## Mus musculus Kinesin-like protein KIF18B (Kif18b) [Q6PFD6]

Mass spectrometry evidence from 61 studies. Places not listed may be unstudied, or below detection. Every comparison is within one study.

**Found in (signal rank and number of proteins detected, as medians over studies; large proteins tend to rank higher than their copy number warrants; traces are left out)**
  induced regulatory T cells: #1900 of 3800 (1 study)
  γδT17 cells: #2700 of 6100 (1 study)
  CGR8 cells: #2700 of 6000 (1 study)
  lymph node T cells: #2900 of 7000 (1 study)
  Th17 cells: #3000 of 6000 (1 study)
  embryonic stem cells: #3300 of 6800 (9 studies, middle half 2300 to 4100)
  late 2-cell embryo: #3000 of 5200 (2 studies, 2800 to 3300)
  Hepa 1-6 cells: #3700 of 7800 (1 study)
  E0771 cells: #3400 of 6000 (1 study)
  spleen: #4100 of 8800 (2 studies, 3300 to 4900)
  mIMCD-3 cells: #3200 of 5100 (2 studies, 2700 to 3700)
  ML-1 cells: #3800 of 7000 (1 study)
  Th2 cells: #4000 of 7200 (2 studies, 3600 to 4300)
  cytotoxic T cells: #3900 of 6800 (2 studies, 3800 to 3900)
  fibroblasts: #3300 of 4800 (1 study)
  MIN6 cells: #4500 of 8300 (1 study)
  CD8+ T cells: #4200 of 7100 (5 studies, 3300 to 4900)
  spermatogonia: #3800 of 5900 (2 studies, 2600 to 5100)
  CD4+ T cells: #4200 of 6900 (2 studies, 3700 to 4700)
  Neuro-2a cells: #4400 of 7200 (2 studies)
  bone marrow inflammatory monocytes: #4400 of 6700 (1 study)
  T cells: #4700 of 7400 (1 study)
  embryonic fibroblasts: #4900 of 7700 (1 study)
  B cells: #4800 of 7500 (1 study)
  blood progenitor cells: #5500 of 8300 (1 study)
  anterior presomitic mesoderm: #5400 of 7800 (1 study)

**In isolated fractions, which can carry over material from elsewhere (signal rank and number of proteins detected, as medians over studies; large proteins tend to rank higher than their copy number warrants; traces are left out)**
  embryonic stem cells, mitotic chromosomes: #640 of 3100 (1 study)
  pluripotent stem cells, chromatin: #1300 of 5600 (1 study)
  embryonic stem cells, chromatin: #1400 of 5400 (2 studies, 800 to 2000)

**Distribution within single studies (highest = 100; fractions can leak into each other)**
  blastocyst 100, morula 93, 8-cell embryo 71, MII oocytes 49, down to 4-cell embryo 42
  fractions of neural stem cells: nucleus 100, whole 36, cytosol 23

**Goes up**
  anti-CD40 + IL-4 (40 h) vs naive, in B cells purified from lymph nodes of adult C57BL/6 mice: quantified only in CD40 + IL-4 (n=3)
  anti-IgM (40 h) vs naive, in B cells purified from lymph nodes of adult C57BL/6 mice: quantified only in IgM (n=3)
  anti-IgM + anti-CD40 (40 h) vs naive, in B cells purified from lymph nodes of adult C57BL/6 mice: quantified only in IgM + CD40 (n=3)
  anti-IgM + anti-CD40 + IL-4 (40 h) vs naive, in B cells purified from lymph nodes of adult C57BL/6 mice: quantified only in IgM + CD40 + IL-4 (n=3)
  anti-IgM + IL-4 (40 h) vs naive, in B cells purified from lymph nodes of adult C57BL/6 mice: quantified only in IgM + IL-4 (n=3)
  S phase vs late G1 phase, in activated OT-1 CD8 T cells expanded in culture from mouse lymph nodes, fixed and sorted by cell cycle phase: 3.1× (n=3)
  G2 and M phase vs late G1 phase, in activated OT-1 CD8 T cells expanded in culture from mouse lymph nodes, fixed and sorted by cell cycle phase: 4.6× (n=3)
  CD3/CD28 stimulation for 48 h vs not stimulated, Foxk1 knockout, in CD8+ T cells from wild-type mice: quantified only in KO 48 h (n=4)
  CYLD-deficient vs wild-type, day 4 of reprogramming, in mouse embryonic fibroblasts and early iPSC colonies during reprogramming with Yamanaka factors: 3.6× (n=3)
  6-AN/Cys@ZIF-8 (24 h) vs untreated, in mouse Hepa1-6 hepatoma cells: 1.6× (n=4)
  low arginine vs normal arginine medium, both with GCN2iB, in mouse MBEC4 brain microvascular endothelial cells: 1.5× (n=3)
  hypoxia vs normoxia, wild type, in murine T cells: 1.7× (n=4)

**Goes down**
  rapamycin vs no rapamycin, both with anti-IgM + anti-CD40 + IL-4, in primary B cells from mouse lymph nodes, activated in culture: quantified only in IgM+CD40+IL-4 (n=3)
  TLR9 ligand added vs none, in wild-type B cells stimulated with anti-IgM and anti-CD40, in splenic CD23+ B cells from mice, purified and stimulated in vitro: 1.5× (n=4)
  TLR9 ligand added vs none, in Rock1 knockout B cells stimulated with anti-IgM and anti-CD40, in splenic CD23+ B cells from mice, purified and stimulated in vitro: 1.9× (n=4)
  CpG vs mock, in MutuDC dendritic cell line from mouse: 1.8× (n=3)
  round spermatids vs late diplotene spermatocytes, in sorted male germ cells from mouse testis: 3× (n=3)
  zygotene vs leptotene spermatocytes, in sorted male germ cells from mouse testis: 1.6× (n=3)

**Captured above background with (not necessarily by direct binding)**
  TUBA4A pull-down vs GFP alone, in affinity pull-downs from cultured mouse cells: quantified only in TUBA4A bait (n=8)
  EdU pulse-chase (2 h) vs DMSO control with 2 h chase, in streptavidin pull-downs of EdU-labelled DNA-bound proteins from murine polyomavirus-infected C57 mouse embryonic fibroblasts: quantified only in Chase EdU (n=5)
  flow-sorted mitotic chromosomes vs mitotic lysate pellet, in mitotic lysate pellet of metaphase-arrested mouse E14Tg2a embryonic stem cells: 6.3× (n=3)

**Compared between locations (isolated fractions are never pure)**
  nucleus vs whole cell input, in mouse neural stem cells: 2.8× higher (n=4)
  nucleus vs cytosol, in mouse neural stem cells: 4.2× higher (n=4)

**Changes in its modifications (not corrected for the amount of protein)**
  S484 phosphorylation (Q6PFD6): day 3 vs day 1 after plating, wild-type Erk1, in mouse NIH3T3 cell clones stably expressing human Erk1: 3.5× lower (n=3)
  S484 phosphorylation (Q6PFD6): day 3 vs day 1 after plating, Erk1 R84S, in mouse NIH3T3 cell clones stably expressing human Erk1: 3.3× lower (n=3)
  S499 phosphorylation (Q6PFD6): ruxolitinib and EPO vs EPO alone, wild-type JAK2, in mouse Ba/F3 pro-B cells expressing JAK2: 2.3× lower (n=4)
  S558 phosphorylation (Q6PFD6): Ybx1 shRNA knockdown vs non-targeting shRNA, in mouse Ba/F3 pro-B cells expressing JAK2 V617F: 30× lower (n=4)
  S558 and/or S561 phosphorylation (Q6PFD6): 4OHT induction of cRAF-ErT2 (2 h) vs non-induced, both with DMSO, in Erk1-knockout, Erk2-null mouse embryonic stem cells expressing analogue-sensitive Erk2 Q103A and inducible cRAF-ErT2: 1.5× higher (n=3)
  S558 and/or S561 phosphorylation (Q6PFD6): 1-NM-PP1 vs DMSO pretreatment, both with 4OHT induction, in Erk1-knockout, Erk2-null mouse embryonic stem cells expressing analogue-sensitive Erk2 Q103A and inducible cRAF-ErT2: 1.5× lower (n=3)
  S561 phosphorylation (Q6PFD6): Ybx1 shRNA knockdown vs non-targeting shRNA, in mouse Ba/F3 pro-B cells expressing JAK2 V617F: 22× lower (n=4)
  S677 phosphorylation (Q6PFD6): JAK2 V617F vs wild-type JAK2, both untreated, in mouse Ba/F3 pro-B cells expressing JAK2: 3.3× lower (n=4)
  S677 phosphorylation (Q6PFD6): EPO vs untreated, wild-type JAK2, in mouse Ba/F3 pro-B cells expressing JAK2: 2.7× lower (n=4)
  S677 phosphorylation (UID35985): 1 Gy X-rays vs unirradiated, 4 h after irradiation, in mouse IB10 embryonic stem cells: 1.5× higher (n=6)